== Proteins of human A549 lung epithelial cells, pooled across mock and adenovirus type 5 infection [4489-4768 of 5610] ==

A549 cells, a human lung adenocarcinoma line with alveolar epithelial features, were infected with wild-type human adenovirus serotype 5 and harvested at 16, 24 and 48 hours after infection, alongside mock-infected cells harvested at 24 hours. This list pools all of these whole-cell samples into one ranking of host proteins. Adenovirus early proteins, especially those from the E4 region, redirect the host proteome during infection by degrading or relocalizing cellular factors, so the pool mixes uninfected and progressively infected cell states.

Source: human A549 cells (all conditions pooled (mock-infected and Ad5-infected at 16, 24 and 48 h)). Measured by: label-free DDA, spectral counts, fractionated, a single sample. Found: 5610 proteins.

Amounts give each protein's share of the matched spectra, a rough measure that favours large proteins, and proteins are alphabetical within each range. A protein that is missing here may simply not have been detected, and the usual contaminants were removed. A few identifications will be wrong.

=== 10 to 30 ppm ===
symbol	accession	protein name
AACS	Q86V21	Acetoacetyl-CoA synthetase
ACAP2	Q15057	Arf-GAP with coiled-coil, ANK repeat and PH domain-containing protein 2
ACOT8	O14734	Acyl-coenzyme A thioesterase 8
ACSF3	Q4G176	Malonate--CoA ligase ACSF3, mitochondrial
ADCY3	O60266	Adenylate cyclase type 3
AGAP1	Q9UPQ3	Arf-GAP with GTPase, ANK repeat and PH domain-containing protein 1
AGMAT	Q9BSE5	Guanidino acid hydrolase, mitochondrial
AKR1B15	C9JRZ8	Aldo-keto reductase family 1 member B15
ALKBH2	Q6NS38	DNA oxidative demethylase ALKBH2
ANKS3	Q6ZW76	Ankyrin repeat and SAM domain-containing protein 3
ANPEP	P15144	Aminopeptidase N
APOOL	Q6UXV4	MICOS complex subunit MIC27
ARHGAP21	Q5T5U3	Rho GTPase-activating protein 21
ARMC9	Q7Z3E5	LisH domain-containing protein ARMC9
ARPP19	P56211	cAMP-regulated phosphoprotein 19
ARRB1	P49407	Beta-arrestin-1
ARV1	Q9H2C2	Protein ARV1
ASCC1	Q8N9N2	Activating signal cointegrator 1 complex subunit 1
ATOX1	O00244	Copper transport protein ATOX1
ATPAF1	Q5TC12	ATP synthase mitochondrial F1 complex assembly factor 1
BABAM2	Q9NXR7	BRISC and BRCA1-A complex member 2
BLM	P54132	RecQ-like DNA helicase BLM
BMI1	P35226	Polycomb complex protein BMI-1
BORCS6	Q96GS4	BLOC-1-related complex subunit 6
BRAP	Q7Z569	BRCA1-associated protein
BUB1B	O60566	Mitotic checkpoint serine/threonine-protein kinase BUB1 beta
C2CD5	Q86YS7	C2 domain-containing protein 5
CAPN5	O15484	Calpain-5
CBSL	P0DN79	Cystathionine beta-synthase-like protein
CCNB2	O95067	G2/mitotic-specific cyclin-B2
CD46	P15529	Membrane cofactor protein
CDC42SE2	Q9NRR3	CDC42 small effector protein 2
CDCA2	Q69YH5	Cell division cycle-associated protein 2
CDIPT	O14735	CDP-diacylglycerol--inositol 3-phosphatidyltransferase
CDYL	Q9Y232	Chromodomain Y-like protein
CEBPB	P17676	CCAAT/enhancer-binding protein beta
CENPL	Q8N0S6	Centromere protein L
CENPS	Q8N2Z9	Centromere protein S
CEP43	O95684	Centrosomal protein 43
CEP78	Q5JTW2	Centrosomal protein of 78 kDa
CHD5	Q8TDI0	Chromodomain-helicase-DNA-binding protein 5
CHD6	Q8TD26	Chromodomain-helicase-DNA-binding protein 6
CHML	P26374	Rab proteins geranylgeranyltransferase component A 2
CHST7	Q9NS84	Carbohydrate sulfotransferase 7
CIC	Q96RK0	Protein capicua homolog
CLNS1A	P54105	Methylosome subunit pICln
CMC2	Q9NRP2	COX assembly mitochondrial protein 2 homolog
CMTM6	Q9NX76	CKLF-like MARVEL transmembrane domain-containing protein 6
CMTR2	Q8IYT2	Cap-specific mRNA (nucleoside-2'-O-)-methyltransferase 2
COG8	Q96MW5	Conserved oligomeric Golgi complex subunit 8
COMMD8	Q9NX08	COMM domain-containing protein 8
COQ8A	Q8NI60	Atypical kinase COQ8A, mitochondrial
CREG1	O75629	Protein CREG1
CRKL	P46109	Crk-like protein
CSGALNACT1	Q8TDX6	Chondroitin sulfate N-acetylgalactosaminyltransferase 1
CTDSPL2	Q05D32	CTD small phosphatase-like protein 2
CTNNAL1	Q9UBT7	Alpha-catulin
CXXC1	Q9P0U4	CXXC-type zinc finger protein 1
CYTH3	O43739	Cytohesin-3
CZIB	Q9NWV4	CXXC motif containing zinc binding protein
DCTN4	Q9UJW0	Dynactin subunit 4
DDI2	Q5TDH0	Protein DDI1 homolog 2
DEGS1	O15121	Sphingolipid delta(4)-desaturase DES1
DESI2	Q9BSY9	Deubiquitinase DESI2
DHRS3	O75911	Short-chain dehydrogenase/reductase 3
DHX34	Q14147	Probable ATP-dependent RNA helicase DHX34
DMXL2	Q8TDJ6	DmX-like protein 2
DNAJB6	O75190	DnaJ homolog subfamily B member 6
DNLZ	Q5SXM8	DNL-type zinc finger protein
DOCK1	Q14185	Dedicator of cytokinesis protein 1
DPH1	Q9BZG8	2-(3-amino-3-carboxypropyl)histidine synthase subunit 1
DPYSL3	Q14195	Dihydropyrimidinase-related protein 3
DUS1L	Q6P1R4	tRNA-dihydrouridine(16/17) synthase [NAD(P)(+)]-like
EDEM3	Q9BZQ6	ER degradation-enhancing alpha-mannosidase-like protein 3
EDRF1	Q3B7T1	Erythroid differentiation-related factor 1
EEFSEC	P57772	Selenocysteine-specific elongation factor
EML2	O95834	Echinoderm microtubule-associated protein-like 2
EXOC3	O60645	Exocyst complex component 3
EYA3	Q99504	Protein phosphatase EYA3
FAM76B	Q5HYJ3	Protein FAM76B
FAM98C	Q17RN3	Protein FAM98C
FANCA	O15360	Fanconi anemia group A protein
FANCG	O15287	Fanconi anemia group G protein
FASTKD1	Q53R41	FAST kinase domain-containing protein 1, mitochondrial
FASTKD3	Q14CZ7	FAST kinase domain-containing protein 3, mitochondrial
FBLIM1	Q8WUP2	Filamin-binding LIM protein 1
FBXO3	Q9UK99	F-box only protein 3
FBXO7	Q9Y3I1	F-box only protein 7
FMNL2	Q96PY5	Formin-like protein 2
FOXK2	Q01167	Forkhead box protein K2
FUCA1	P04066	Tissue alpha-L-fucosidase
GALC	P54803	Galactocerebrosidase
GATD1	Q8NB37	Glutamine amidotransferase-like class 1 domain-containing protein 1
GCC1	Q96CN9	GRIP and coiled-coil domain-containing protein 1
GEMIN7	Q9H840	Gem-associated protein 7
GET1	O00258	Guided entry of tail-anchored proteins factor 1
GFRA1	P56159	GDNF family receptor alpha-1
GPAM	Q9HCL2	Glycerol-3-phosphate acyltransferase 1, mitochondrial
GSE1	Q14687	Genetic suppressor element 1
GTF2B	Q00403	Transcription initiation factor IIB
GTF2H1	P32780	General transcription factor IIH subunit 1
GYG1	P46976	Glycogenin-1
HAUS8	Q9BT25	HAUS augmin-like complex subunit 8
HDDC3	Q8N4P3	Guanosine-3',5'-bis(diphosphate) 3'-pyrophosphohydrolase MESH1
HIP1R	O75146	Huntingtin-interacting protein 1-related protein
HLA-C	P10321	HLA class I histocompatibility antigen, C alpha chain
HPS3	Q969F9	BLOC-2 complex member HPS3
HSD17B8	Q92506	(3R)-3-hydroxyacyl-CoA dehydrogenase
IFI35	P80217	Interferon-induced 35 kDa protein
INCENP	Q9NQS7	Inner centromere protein
INPPL1	O15357	Phosphatidylinositol 3,4,5-trisphosphate 5-phosphatase 2
IRF3	Q14653	Interferon regulatory factor 3
ISCA1	Q9BUE6	Iron-sulfur cluster assembly 1 homolog, mitochondrial
ISYNA1	Q9NPH2	Inositol-3-phosphate synthase 1
JUND	P17535	Transcription factor JunD
KCTD3	Q9Y597	BTB/POZ domain-containing protein KCTD3
KIF18A	Q8NI77	Kinesin-like protein KIF18A
KIF22	Q14807	Kinesin-like protein KIF22
KMT2A	Q03164	Histone-lysine N-methyltransferase 2A
KMT2B	Q9UMN6	Histone-lysine N-methyltransferase 2B
LAMTOR5	O43504	Ragulator complex protein LAMTOR5
LCMT1	Q9UIC8	Leucine carboxyl methyltransferase 1
LMAN2L	Q9H0V9	VIP36-like protein
LMBR1	Q8WVP7	Limb region 1 protein homolog
LRP1	Q07954	Prolow-density lipoprotein receptor-related protein 1
LRP8	Q14114	Low-density lipoprotein receptor-related protein 8
LRRC14	Q15048	Leucine-rich repeat-containing protein 14
LYRM4	Q9HD34	LYR motif-containing protein 4
MAP3K2	Q9Y2U5	Mitogen-activated protein kinase kinase kinase 2
MAP3K4	Q9Y6R4	Mitogen-activated protein kinase kinase kinase 4
MAP4K5	Q9Y4K4	Mitogen-activated protein kinase kinase kinase kinase 5
MAPRE3	Q9UPY8	Microtubule-associated protein RP/EB family member 3
MARCHF6	O60337	E3 ubiquitin-protein ligase MARCHF6
MCRIP1	C9JLW8	Mapk-regulated corepressor-interacting protein 1
MCUR1	Q96AQ8	Mitochondrial calcium uniporter regulator 1
MED21	Q13503	Mediator of RNA polymerase II transcription subunit 21
MED29	Q9NX70	Mediator of RNA polymerase II transcription subunit 29
METTL15	A6NJ78	12S rRNA N(4)-cytidine methyltransferase METTL15
MFSD3	Q96ES6	Major facilitator superfamily domain-containing protein 3
MGA	Q8IWI9	MAX gene-associated protein
MIEN1	Q9BRT3	Migration and invasion enhancer 1
MLYCD	O95822	Malonyl-CoA decarboxylase, mitochondrial
MRPL52	Q86TS9	Large ribosomal subunit protein mL52
MT-ATP8	P03928	ATP synthase F(0) complex subunit 8
MTM1	Q13496	Myotubularin
MUL1	Q969V5	Mitochondrial ubiquitin ligase activator of NFKB 1
MYADM	Q96S97	Myeloid-associated differentiation marker
MYO10	Q9HD67	Unconventional myosin-X
MYO5C	Q9NQX4	Unconventional myosin-Vc
MYO6	Q9UM54	Unconventional myosin-VI
NAA30	Q147X3	N-alpha-acetyltransferase 30
NAPRT	Q6XQN6	Nicotinate phosphoribosyltransferase
NAT1	P18440	Arylamine N-acetyltransferase 1
NEIL2	Q969S2	Endonuclease 8-like 2
NFYA	P23511	Nuclear transcription factor Y subunit alpha
NHSL3	Q9P206	NHS-like protein 3
NKAP	Q8N5F7	NF-kappa-B-activating protein
NOL12	Q9UGY1	Nucleolar protein 12
NQO2	P16083	Ribosyldihydronicotinamide dehydrogenase [quinone]
NR2F2	P24468	COUP transcription factor 2
NTHL1	P78549	Endonuclease III-like protein 1
NUDT3	O95989	Diphosphoinositol polyphosphate phosphohydrolase 1
OSTF1	Q92882	Osteoclast-stimulating factor 1
OTUD7B	Q6GQQ9	OTU domain-containing protein 7B
PALM	O75781	Paralemmin-1
PANK2	Q9BZ23	Pantothenate kinase 2, mitochondrial
PARP9	Q8IXQ6	Protein mono-ADP-ribosyltransferase PARP9
PCIF1	Q9H4Z3	mRNA (2'-O-methyladenosine-N(6)-)-methyltransferase
PCYT2	Q99447	Ethanolamine-phosphate cytidylyltransferase
PEX16	Q9Y5Y5	Peroxisomal membrane protein PEX16
PIGG	Q5H8A4	GPI ethanolamine phosphate transferase 2, catalytic subunit
PIH1D1	Q9NWS0	PIH1 domain-containing protein 1
PKP4	Q99569	Plakophilin-4
PLIN2	Q99541	Perilipin-2
POLR3F	Q9H1D9	DNA-directed RNA polymerase III subunit RPC6
PPIC	P45877	Peptidyl-prolyl cis-trans isomerase C
PPL	O60437	Periplakin
PRKACB	P22694	cAMP-dependent protein kinase catalytic subunit beta
PRKCH	P24723	Protein kinase C eta type
PRR12	Q9ULL5	Proline-rich protein 12
PSMB8	P28062	Proteasome subunit beta type-8
PTER	Q96BW5	N-acetyltaurine hydrolase
PTP4A1	Q93096	Protein tyrosine phosphatase type IVA 1
PTPN14	Q15678	Tyrosine-protein phosphatase non-receptor type 14
PXMP4	Q9Y6I8	Peroxisomal membrane protein 4
PYURF	Q96I23	Protein preY, mitochondrial
Q6ZSR9	Q6ZSR9	Uncharacterized protein FLJ45252
RABGEF1	Q9UJ41	Rab5 GDP/GTP exchange factor
RAF1	P04049	RAF proto-oncogene serine/threonine-protein kinase
RANBP9	Q96S59	Ran-binding protein 9
RASAL2	Q9UJF2	Ras GTPase-activating protein nGAP
RB1CC1	Q8TDY2	RB1-inducible coiled-coil protein 1
RBBP9	O75884	Serine hydrolase RBBP9
RBFA	Q8N0V3	Putative ribosome-binding factor A, mitochondrial
RECQL4	O94761	ATP-dependent DNA helicase Q4
RGS10	O43665	Regulator of G-protein signaling 10
RIMOC1	A6NDU8	RAB7A-interacting MON1-CCZ1 complex subunit 1
RING1	Q06587	E3 ubiquitin-protein ligase RING1
RMDN2	Q96LZ7	Regulator of microtubule dynamics protein 2
RMND1	Q9NWS8	Required for meiotic nuclear division protein 1 homolog
RNF113A	O15541	E3 ubiquitin-protein ligase RNF113A
RNF126	Q9BV68	E3 ubiquitin-protein ligase RNF126
ROMO1	P60602	Reactive oxygen species modulator 1
RPS6KA1	Q15418	Ribosomal protein S6 kinase alpha-1
RSBN1L	Q6PCB5	Lysine-specific demethylase RSBN1L
RTTN	Q86VV8	Rotatin
SAC3D1	A6NKF1	SAC3 domain-containing protein 1
SAMD1	Q6SPF0	Sterile alpha motif domain-containing protein 1
SCD	O00767	Stearoyl-CoA desaturase
SCD5	Q86SK9	Stearoyl-CoA desaturase 5
SDHD	O14521	Succinate dehydrogenase [ubiquinone] cytochrome b small subunit, mitochondrial
SELENOS	Q9BQE4	Selenoprotein S
SEMA3C	Q99985	Semaphorin-3C
SERINC1	Q9NRX5	Serine incorporator 1
SETD1A	O15047	Histone-lysine N-methyltransferase SETD1A
SETD2	Q9BYW2	Histone-lysine N-methyltransferase SETD2
SIRT6	Q8N6T7	NAD-dependent protein deacylase sirtuin-6
SKA2	Q8WVK7	Spindle and kinetochore-associated protein 2
SLC12A7	Q9Y666	Solute carrier family 12 member 7
SLC20A1	Q8WUM9	Sodium-dependent phosphate transporter 1
SLC22A3	O75751	Solute carrier family 22 member 3
SLC25A20	O43772	Mitochondrial carnitine/acylcarnitine carrier protein
SLC27A1	Q6PCB7	Long-chain fatty acid transport protein 1
SLC30A5	Q8TAD4	Proton-coupled zinc antiporter SLC30A5
SLC35E1	Q96K37	Solute carrier family 35 member E1
SMDT1	Q9H4I9	Essential MCU regulator, mitochondrial
SMIM26	A0A096LP01	Small integral membrane protein 26
SNIP1	Q8TAD8	Smad nuclear-interacting protein 1
SNX14	Q9Y5W7	Sorting nexin-14
SNX7	Q9UNH6	Sorting nexin-7
SP3	Q02447	Transcription factor Sp3
SPAG1	Q07617	Sperm-associated antigen 1
SPTY2D1	Q68D10	Protein SPT2 homolog
STAT6	P42226	Signal transducer and activator of transcription 6
STK11IP	Q8N1F8	Serine/threonine-protein kinase 11-interacting protein
STK38	Q15208	Serine/threonine-protein kinase 38
STXBP4	Q6ZWJ1	Syntaxin-binding protein 4
SUDS3	Q9H7L9	Sin3 histone deacetylase corepressor complex component SDS3
SUGP1	Q8IWZ8	SURP and G-patch domain-containing protein 1
SUPT7L	O94864	STAGA complex 65 subunit gamma
TAF1	P21675	Transcription initiation factor TFIID subunit 1
TAF10	Q12962	Transcription initiation factor TFIID subunit 10
TAF2	Q6P1X5	Transcription initiation factor TFIID subunit 2
TBCC	Q15814	Tubulin-specific chaperone C
TCAF1	Q9Y4C2	TRPM8 channel-associated factor 1
TCEAL4	Q96EI5	Transcription elongation factor A protein-like 4
TEFM	Q96QE5	Transcription elongation factor, mitochondrial
TFPI2	P48307	Tissue factor pathway inhibitor 2
TGFB1I1	O43294	Transforming growth factor beta-1-induced transcript 1 protein
THBD	P07204	Thrombomodulin
THBS1	P07996	Thrombospondin-1
TMEM131	Q92545	Transmembrane protein 131
TMUB1	Q9BVT8	Transmembrane and ubiquitin-like domain-containing protein 1
TNFRSF10A	O00220	Tumor necrosis factor receptor superfamily member 10A
TNFRSF10B	O14763	Tumor necrosis factor receptor superfamily member 10B
TOR2A	Q5JU69	Torsin-2A
TRAPPC12	Q8WVT3	Trafficking protein particle complex subunit 12
TRIAP1	O43715	TP53-regulated inhibitor of apoptosis 1
TRIM21	P19474	E3 ubiquitin-protein ligase TRIM21
TRIM32	Q13049	E3 ubiquitin-protein ligase TRIM32
TSEN2	Q8NCE0	tRNA-splicing endonuclease subunit Sen2
TTC33	Q6PID6	Tetratricopeptide repeat protein 33
TTF1	Q15361	Transcription termination factor 1
TTK	P33981	Dual specificity protein kinase TTK
TTPAL	Q9BTX7	Alpha-tocopherol transfer protein-like
UNC13D	Q70J99	Protein unc-13 homolog D
USP25	Q9UHP3	Ubiquitin carboxyl-terminal hydrolase 25
USP48	Q86UV5	Ubiquitin carboxyl-terminal hydrolase 48
WAC	Q9BTA9	WW domain-containing adapter protein with coiled-coil
WDR62	O43379	WD repeat-containing protein 62
WDR70	Q9NW82	WD repeat-containing protein 70
YTHDF1	Q9BYJ9	YTH domain-containing family protein 1
ZC3H7B	Q9UGR2	Zinc finger CCCH domain-containing protein 7B
ZDHHC5	Q9C0B5	Palmitoyltransferase ZDHHC5
ZEB1	P37275	Zinc finger E-box-binding homeobox 1
ZGPAT	Q8N5A5	Zinc finger CCCH-type with G patch domain-containing protein
ZNF148	Q9UQR1	Zinc finger protein 148
ZNF574	Q6ZN55	Zinc finger protein 574
ZNF579	Q8NAF0	Zinc finger protein 579
ZNRD2	O60232	Protein ZNRD2